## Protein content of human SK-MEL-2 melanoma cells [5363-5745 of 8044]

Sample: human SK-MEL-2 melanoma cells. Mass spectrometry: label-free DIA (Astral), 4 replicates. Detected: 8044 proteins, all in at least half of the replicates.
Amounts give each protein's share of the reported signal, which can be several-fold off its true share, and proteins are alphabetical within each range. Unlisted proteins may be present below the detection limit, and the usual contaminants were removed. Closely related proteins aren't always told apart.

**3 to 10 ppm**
- AAMDC – Mth938 domain-containing protein
- ABCC5 – ATP-binding cassette sub-family C member 5
- ABLIM1 – Actin-binding LIM protein 1
- ACAD11 – Acyl-CoA dehydrogenase family member 11
- ACADS – Short-chain specific acyl-CoA dehydrogenase, mitochondrial
- ACP6 – Lysophosphatidic acid phosphatase type 6
- ACYP2 – Acylphosphatase-2
- ADGRG6 – Adhesion G-protein coupled receptor G6
- AFF1 – AF4/FMR2 family member 1
- AGFG2 – Arf-GAP domain and FG repeat-containing protein 2
- AHR – Aryl hydrocarbon receptor
- AIF1L – Allograft inflammatory factor 1-like
- AKTIP – AKT-interacting protein
- ALDH5A1 – Succinate-semialdehyde dehydrogenase, mitochondrial
- ALG10/ALG10B – Dol-P-Glc:Glc(2)Man(9)GlcNAc(2)-PP-Dol alpha-1,2-glucosyltransferase
- ALKBH1 – Nucleic acid dioxygenase ALKBH1
- ALKBH7 – Alpha-ketoglutarate-dependent dioxygenase alkB homolog 7, mitochondrial
- ALX1 – ALX homeobox protein 1
- ANGEL2 – Protein angel homolog 2
- ANKLE2 – Ankyrin repeat and LEM domain-containing protein 2
- ANKRD16 – Ankyrin repeat domain-containing protein 16
- ANKRD40 – Ankyrin repeat domain-containing protein 40
- ANTKMT – Adenine nucleotide translocase lysine N-methyltransferase
- APAF1 – Apoptotic protease-activating factor 1
- APEX2 – DNA-(apurinic or apyrimidinic site) endonuclease 2
- APH1A – Gamma-secretase subunit APH-1A
- ARHGEF17 – Rho guanine nucleotide exchange factor 17
- ARL13B – ADP-ribosylation factor-like protein 13B
- ARL14EP – ARL14 effector protein
- ATAT1 – Alpha-tubulin N-acetyltransferase 1
- ATL1 – Atlastin-1
- B3GLCT – Beta-1,3-glucosyltransferase
- BACH1 – Transcription regulator protein BACH1
- BCAR3 – Breast cancer anti-estrogen resistance protein 3
- BRAF – Serine/threonine-protein kinase B-raf
- BRD9 – Bromodomain-containing protein 9
- BRMS1L – Breast cancer metastasis-suppressor 1-like protein
- BRSK2 – Serine/threonine-protein kinase BRSK2
- C11orf54 – Ester hydrolase C11orf54
- C15orf39 – Uncharacterized protein C15orf39
- C17orf75 – Protein Njmu-R1
- C1GALT1C1 – C1GALT1-specific chaperone 1
- C1orf226 – Uncharacterized protein C1orf226
- C5orf24 – UPF0461 protein C5orf24
- CA13 – Carbonic anhydrase 13
- CABIN1 – Calcineurin-binding protein cabin-1
- CACTIN – Splicing factor Cactin
- CASP9 – Caspase-9
- CCN3 – CCN family member 3
- CD22 – B-cell receptor CD22
- CDK13 – Cyclin-dependent kinase 13
- CDK16 – Cyclin-dependent kinase 16
- CDK17 – Cyclin-dependent kinase 17
- CEP250 – Centrosome-associated protein CEP250
- CEP76 – Centrosomal protein of 76 kDa
- CEP85 – Centrosomal protein of 85 kDa
- CIAO3 – Cytosolic iron-sulfur assembly component 3
- CKB – Creatine kinase B-type
- CLASRP – CLK4-associating serine/arginine rich protein
- CLEC11A – C-type lectin domain family 11 member A
- CLN5 – Bis(monoacylglycero)phosphate synthase CLN5
- CMTR2 – Cap-specific mRNA (nucleoside-2'-O-)-methyltransferase 2
- CNOT11 – CCR4-NOT transcription complex subunit 11
- COA5 – Cytochrome c oxidase assembly factor 5
- COBLL1 – Cordon-bleu protein-like 1
- COQ8B – Atypical kinase COQ8B, mitochondrial
- CPEB4 – Cytoplasmic polyadenylation element-binding protein 4
- CPNE8 – Copine-8
- CPT1A – Carnitine O-palmitoyltransferase 1, liver isoform
- CRELD2 – Protein disulfide isomerase CRELD2
- CRTC2 – CREB-regulated transcription coactivator 2
- CTDNEP1 – CTD nuclear envelope phosphatase 1
- CTPS2 – CTP synthase 2
- CUEDC2 – CUE domain-containing protein 2
- CUL7 – Cullin-7
- CXXC1 – CXXC-type zinc finger protein 1
- CYFIP2 – Cytoplasmic FMR1-interacting protein 2
- CYP7B1 – Cytochrome P450 7B1
- D2HGDH – D-2-hydroxyglutarate dehydrogenase, mitochondrial
- DENND4A – C-myc promoter-binding protein
- DERL2 – Derlin-2
- DERPC – Decreased expression in renal and prostate cancer protein
- DGCR8 – Microprocessor complex subunit DGCR8
- DGKZ – Diacylglycerol kinase zeta
- DNMBP – Dynamin-binding protein
- DOCK1 – Dedicator of cytokinesis protein 1
- DOCK5 – Dedicator of cytokinesis protein 5
- DOCK9 – Dedicator of cytokinesis protein 9
- DTX2 – Probable E3 ubiquitin-protein ligase DTX2
- DUS1L – tRNA-dihydrouridine(16/17) synthase [NAD(P)(+)]-like
- DUSP11 – RNA/RNP complex-1-interacting phosphatase
- DVL2 – Segment polarity protein dishevelled homolog DVL-2
- DYM – Dymeclin
- EHD3 – EH domain-containing protein 3
- ELP4 – Elongator complex protein 4
- EPB41L5 – Band 4.1-like protein 5
- ERCC6 – DNA excision repair protein ERCC-6
- ESS2 – Splicing factor ESS-2 homolog
- EVI5 – Ecotropic viral integration site 5 protein homolog
- EXOG – Nuclease EXOG, mitochondrial
- F8A1 – 40-kDa huntingtin-associated protein
- FAM234A – Protein FAM234A
- FAM3A – Protein FAM3A
- FBH1 – F-box DNA helicase 1
- FBXL6 – F-box/LRR-repeat protein 6
- FBXO3 – F-box only protein 3
- FHDC1 – FH2 domain-containing protein 1
- FIG4 – Polyphosphoinositide phosphatase
- FMC1 – Protein FMC1 homolog
- FRMD5 – FERM domain-containing protein 5
- FSAF1 – 40S small subunit processome assembly factor 1
- FUNDC1 – FUN14 domain-containing protein 1
- FUT8 – Alpha-(1,6)-fucosyltransferase
- FYN – Tyrosine-protein kinase Fyn
- GAB2 – GRB2-associated-binding protein 2
- GBP2 – Guanylate-binding protein 2
- GCAT – 2-amino-3-ketobutyrate coenzyme A ligase, mitochondrial
- GCFC2 – Intron Large complex component GCFC2
- GDE1 – Glycerophosphodiester phosphodiesterase 1
- GFPT2 – Glutamine--fructose-6-phosphate aminotransferase [isomerizing] 2
- GLT8D1 – Glycosyltransferase 8 domain-containing protein 1
- GMEB1 – Glucocorticoid modulatory element-binding protein 1
- GNA14 – Guanine nucleotide-binding protein subunit alpha-14
- GNPTG – N-acetylglucosamine-1-phosphotransferase subunit gamma
- GOLM2 – Protein GOLM2
- GPATCH1 – G patch domain-containing protein 1
- GPS2 – G protein pathway suppressor 2
- GRAMD4 – GRAM domain-containing protein 4
- GRB10 – Growth factor receptor-bound protein 10
- HDAC4 – Histone deacetylase 4
- HEBP2 – Heme-binding protein 2
- HELZ2 – 3'-5' exoribonuclease HELZ2
- HINT3 – Adenosine 5'-monophosphoramidase HINT3
- HIRA – Protein HIRA
- HMG20B – SWI/SNF-related matrix-associated actin-dependent regulator of chromatin subfamily E member 1-related
- HOOK2 – Protein Hook homolog 2
- HSD17B7 – 3-keto-steroid reductase/17-beta-hydroxysteroid dehydrogenase 7
- ICMT – Protein-S-isoprenylcysteine O-methyltransferase
- IFIT1 – Antiviral innate immune response effector IFIT1
- IFRD1 – Interferon-related developmental regulator 1
- INO80 – Chromatin-remodeling ATPase INO80
- INTS2 – Integrator complex subunit 2
- ISCA2 – Iron-sulfur cluster assembly 2 homolog, mitochondrial
- ITGA5 – Integrin alpha-5
- JMJD1C – Probable JmjC domain-containing histone demethylation protein 2C
- KANSL3 – KAT8 regulatory NSL complex subunit 3
- KAT5 – Histone acetyltransferase KAT5
- KAT6A – Histone acetyltransferase KAT6A
- KAT8 – Histone acetyltransferase KAT8
- KDM5C – Lysine-specific demethylase 5C
- KIAA0319L – Dyslexia-associated protein KIAA0319-like protein
- KIAA0930 – Uncharacterized protein KIAA0930
- KIAA1671 – Uncharacterized protein KIAA1671
- KIF13A – Kinesin-like protein KIF13A
- KIFAP3 – Kinesin-associated protein 3
- KLHL11 – Kelch-like protein 11
- KLHL36 – Kelch-like protein 36
- KLHL9/KLHL13 – Kelch-like protein 9
- KMT2B – Histone-lysine N-methyltransferase 2B
- L1CAM – Neural cell adhesion molecule L1
- LCMT2 – tRNA wybutosine-synthesizing protein 4
- LCP2 – Lymphocyte cytosolic protein 2
- LETMD1 – LETM1 domain-containing protein 1
- LGALSL – Galectin-related protein
- LHPP – Phospholysine phosphohistidine inorganic pyrophosphate phosphatase
- LIMCH1 – LIM and calponin homology domains-containing protein 1
- LIN9 – Protein lin-9 homolog
- LONP2 – Lon protease homolog 2, peroxisomal
- LPIN1 – Phosphatidate phosphatase LPIN1
- LRMDA – Leucine-rich melanocyte differentiation-associated protein
- LRP8 – Low-density lipoprotein receptor-related protein 8
- LRRC42 – Leucine-rich repeat-containing protein 42
- LRRIQ3 – Leucine-rich repeat and IQ domain-containing protein 3
- LYN – Tyrosine-protein kinase Lyn
- MAGEA11 – Melanoma-associated antigen 11
- MANBAL – Protein MANBAL
- MAP2K6 – Dual specificity mitogen-activated protein kinase kinase 6
- MATN2 – Matrilin-2
- MB21D2 – Nucleotidyltransferase MB21D2
- MBNL2 – Muscleblind-like protein 2
- MCRIP2 – MAPK regulated corepressor interacting protein 2
- MED19 – Mediator of RNA polymerase II transcription subunit 19
- MET – Hepatocyte growth factor receptor
- METTL17 – Ribosome assembly protein METTL17, mitochondrial
- MIS18A – Protein Mis18-alpha
- MMADHC – Cobalamin trafficking protein CblD
- MND1 – Meiotic nuclear division protein 1 homolog
- MNT – Max-binding protein MNT
- MOSPD1 – Motile sperm domain-containing protein 1
- MOSPD2 – Motile sperm domain-containing protein 2
- MRM2 – rRNA methyltransferase 2, mitochondrial
- MSTO1 – Protein misato homolog 1
- MT-CO1 – Cytochrome c oxidase subunit 1
- MTFR1 – Mitochondrial fission regulator 1
- MTFR1L – Mitochondrial fission regulator 1-like
- MTG2 – Mitochondrial ribosome-associated GTPase 2
- MTMR9 – Myotubularin-related protein 9
- MYORG – Myogenesis-regulating glycosidase
- NADK2 – NAD kinase 2, mitochondrial
- NAP1L5 – Nucleosome assembly protein 1-like 5
- NAT1 – Arylamine N-acetyltransferase 1
- NCOA7 – Nuclear receptor coactivator 7
- NDOR1 – NADPH-dependent diflavin oxidoreductase 1
- NDRG2 – Protein NDRG2
- NDUFAF1 – Complex I intermediate-associated protein 30, mitochondrial
- NF2 – Merlin
- NME4 – Nucleoside diphosphate kinase, mitochondrial
- NMNAT1 – Nicotinamide/nicotinic acid mononucleotide adenylyltransferase 1
- NMT2 – Glycylpeptide N-tetradecanoyltransferase 2
- NOCT – Nocturnin
- NOTCH2 – Neurogenic locus notch homolog protein 2
- NPRL3 – GATOR1 complex protein NPRL3
- NSL1 – Kinetochore-associated protein NSL1 homolog
- NSMCE4A – Non-structural maintenance of chromosomes element 4 homolog A
- OSBPL6 – Oxysterol-binding protein-related protein 6
- PANX1 – Pannexin-1
- PARG – Poly(ADP-ribose) glycohydrolase
- PCNT – Pericentrin
- PDCD2 – Programmed cell death protein 2
- PDLIM2 – PDZ and LIM domain protein 2
- PEX6 – Peroxisomal ATPase PEX6
- PFDN1 – Prefoldin subunit 1
- PGAP6 – Post-GPI attachment to proteins factor 6
- PHC3 – Polyhomeotic-like protein 3
- PHKB – Phosphorylase b kinase regulatory subunit beta
- PI4K2B – Phosphatidylinositol 4-kinase type 2-beta
- PIAS2 – E3 SUMO-protein ligase PIAS2
- PIGX – GPI alpha-1,4-mannosyltransferase I, stabilizing subunit
- PIP4K2B – Phosphatidylinositol 5-phosphate 4-kinase type-2 beta
- PJA2 – E3 ubiquitin-protein ligase Praja-2
- PKD2 – Polycystin-2
- PLA2G15 – Lysosomal phospholipase A and acyltransferase
- PLAAT3 – Phospholipase A and acyltransferase 3
- PLCB4 – 1-phosphatidylinositol 4,5-bisphosphate phosphodiesterase beta-4
- PLEKHM2 – Pleckstrin homology domain-containing family M member 2
- PLPP3 – Phospholipid phosphatase 3
- PLXNA1 – Plexin-A1
- PNISR – Arginine/serine-rich protein PNISR
- POFUT2 – GDP-fucose protein O-fucosyltransferase 2
- POLG – DNA polymerase subunit gamma-1
- POLG2 – DNA polymerase subunit gamma-2
- POMK – Protein O-mannose kinase
- PPP3CB – Serine/threonine-protein phosphatase 2B catalytic subunit beta isoform
- PPP3CC – Serine/threonine-protein phosphatase 2B catalytic subunit gamma isoform
- PREX1 – Phosphatidylinositol 3,4,5-trisphosphate-dependent Rac exchanger 1 protein
- PRPF38B – Pre-mRNA-splicing factor 38B
- PSRC1 – Proline/serine-rich coiled-coil protein 1
- PTGFRN – Prostaglandin F2 receptor negative regulator
- PTPRG – Receptor-type tyrosine-protein phosphatase gamma
- PTPRJ – Receptor-type tyrosine-protein phosphatase eta
- PUS3 – tRNA pseudouridine(38/39) synthase
- PWWP2A – PWWP domain-containing protein 2A
- RAB11FIP1 – Rab11 family-interacting protein 1
- RAB28 – Ras-related protein Rab-28
- RAB31 – Ras-related protein Rab-31
- RAPH1 – Ras-associated and pleckstrin homology domains-containing protein 1
- RASA2 – Ras GTPase-activating protein 2
- RBL1 – Retinoblastoma-like protein 1
- RCCD1 – RCC1 domain-containing protein 1
- RCHY1 – RING finger and CHY zinc finger domain-containing protein 1
- RECQL5 – ATP-dependent DNA helicase Q5
- RERE – Arginine-glutamic acid dipeptide repeats protein
- RFX5 – DNA-binding protein RFX5
- RHOBTB3 – Rho-related BTB domain-containing protein 3
- RIPOR1 – Rho family-interacting cell polarization regulator 1
- RNASEH1 – Ribonuclease H1
- RNASEL – 2-5A-dependent ribonuclease
- RNF10 – E3 ubiquitin-protein ligase RNF10
- RNF31 – E3 ubiquitin-protein ligase RNF31
- RNPC3 – RNA-binding region-containing protein 3
- ROGDI – Protein rogdi homolog
- RSRC1 – Serine/Arginine-related protein 53
- RSRC2 – Arginine/serine-rich coiled-coil protein 2
- RTKN – Rhotekin
- SAP30L – Histone deacetylase complex subunit SAP30L
- SCAP – Sterol regulatory element-binding protein cleavage-activating protein
- SCYL3 – Protein-associating with the carboxyl-terminal domain of ezrin
- SDSL – Serine dehydratase-like
- SEPTIN3 – Neuronal-specific septin-3
- SETD1A – Histone-lysine N-methyltransferase SETD1A
- SETD2 – Histone-lysine N-methyltransferase SETD2
- SETDB1 – Histone-lysine N-methyltransferase SETDB1
- SFT2D3 – Vesicle transport protein SFT2C
- SGK3 – Serine/threonine-protein kinase Sgk3
- SH3BP1/BARGIN – SH3 domain-binding protein 1
- SH3D19 – SH3 domain-containing protein 19
- SH3PXD2A – SH3 and PX domain-containing protein 2A
- SIRT1 – NAD-dependent protein deacetylase sirtuin-1
- SIRT3 – NAD-dependent protein deacetylase sirtuin-3, mitochondrial
- SLC18B1 – MFS-type transporter SLC18B1
- SLC25A14 – Brain mitochondrial carrier protein 1
- SLC25A16 – Solute carrier family 25 member 16
- SLC5A3 – Sodium/myo-inositol cotransporter
- SLC5A6 – Sodium-dependent multivitamin transporter
- SLFN5 – Schlafen family member 5
- SLMAP – Sarcolemmal membrane-associated protein
- SMPD1 – Sphingomyelin phosphodiesterase
- SNAPC3 – snRNA-activating protein complex subunit 3
- SNX11 – Sorting nexin-11
- SNX15 – Sorting nexin-15
- SNX7 – Sorting nexin-7
- SOS1 – Son of sevenless homolog 1
- SPATA2 – Spermatogenesis-associated protein 2
- SPHK1 – Sphingosine kinase 1
- STAMBPL1 – AMSH-like protease
- STIM2 – Stromal interaction molecule 2
- STK11IP – Serine/threonine-protein kinase 11-interacting protein
- STK17A – Serine/threonine-protein kinase 17A
- STRIP1 – Striatin-interacting protein 1
- STXBP5 – Syntaxin-binding protein 5
- SUMF1 – Formylglycine-generating enzyme
- SUV39H1 – Histone-lysine N-methyltransferase SUV39H1
- SYDE1 – Rho GTPase-activating protein SYDE1
- SYNJ1 – Synaptojanin-1
- TADA3 – Transcriptional adapter 3
- TAF12 – Transcription initiation factor TFIID subunit 12
- TAF2 – Transcription initiation factor TFIID subunit 2
- TAOK2 – Serine/threonine-protein kinase TAO2
- TASOR2 – Protein TASOR 2
- TBC1D10A – TBC1 domain family member 10A
- TCF12 – Transcription factor 12
- TCF3 – Transcription factor E2-alpha
- TDP1 – Tyrosyl-DNA phosphodiesterase 1
- TEAD1 – Transcriptional enhancer factor TEF-1
- TECPR2 – Tectonin beta-propeller repeat-containing protein 2
- TEX2 – Testis-expressed protein 2
- TFAP4 – Transcription factor AP-4
- TGS1 – Trimethylguanosine synthase
- THADA – tRNA (32-2'-O)-methyltransferase regulator THADA
- TIMM10 – Mitochondrial import inner membrane translocase subunit Tim10
- TIMM23 – Mitochondrial import inner membrane translocase subunit Tim23
- TIMP1 – Metalloproteinase inhibitor 1
- TIMP2 – Metalloproteinase inhibitor 2
- TIMP3 – Metalloproteinase inhibitor 3
- TK2 – Thymidine kinase 2, mitochondrial
- TLK1 – Serine/threonine-protein kinase tousled-like 1
- TMCO6 – Transmembrane and coiled-coil domain-containing protein 6
- TMPPE – Transmembrane protein with metallophosphoesterase domain
- TOP3B – DNA topoisomerase 3-beta-1
- TP53BP2 – Apoptosis-stimulating of p53 protein 2
- TRAM1 – Translocating chain-associated membrane protein 1
- TRAPPC6B – Trafficking protein particle complex subunit 6B
- TREX1 – Three-prime repair exonuclease 1
- TRIOBP – TRIO and F-actin-binding protein
- TRIP6 – Thyroid receptor-interacting protein 6
- TRMT10A – tRNA methyltransferase 10 homolog A
- TRMT13 – tRNA:m(4)X modification enzyme TRM13 homolog
- TRPT1 – tRNA 2'-phosphotransferase 1
- TSC22D2 – TSC22 domain family protein 2
- TSC22D4 – TSC22 domain family protein 4
- TSEN2 – tRNA-splicing endonuclease subunit Sen2
- TSEN54 – tRNA-splicing endonuclease subunit Sen54
- TTC33 – Tetratricopeptide repeat protein 33
- TTN – Titin
- TUBGCP4 – Gamma-tubulin complex component 4
- TUBGCP6 – Gamma-tubulin complex component 6
- TXNL4B – Thioredoxin-like protein 4B
- TYR – Tyrosinase
- UBE2G1 – Ubiquitin-conjugating enzyme E2 G1
- UBL7 – Ubiquitin-like protein 7
- UBP1 – Upstream-binding protein 1
- UBTD2/UBTD1 – Ubiquitin domain-containing protein 2
- UNC93B1 – Protein unc-93 homolog B1
- USP6NL – USP6 N-terminal-like protein
- VAMP2 – Vesicle-associated membrane protein 2
- VAV2 – Guanine nucleotide exchange factor VAV2
- VCX/VCX3B/VCX2/… – Variable charge X-linked protein 1
- VPS37B – Vacuolar protein sorting-associated protein 37B
- WASHC2A – WASH complex subunit 2A
- WDCP – WD repeat and coiled-coil-containing protein
- WDR7 – WD repeat-containing protein 7
- WDSUB1 – WD repeat, SAM and U-box domain-containing protein 1
- WIPF2 – WAS/WASL-interacting protein family member 2
- YAE1 – Protein YAE1 homolog
- YBEY – Endoribonuclease YbeY
- ZBTB21 – Zinc finger and BTB domain-containing protein 21
- ZFYVE27 – Protrudin
- ZNF574 – Zinc finger protein 574
- ZNF592 – Zinc finger protein 592
- ZNF609 – Zinc finger protein 609
- ZNF66 – Zinc finger protein 66
- ZNF768 – Zinc finger protein 768
- ZWINT – Outer kinetochore KNL1 complex subunit ZWINT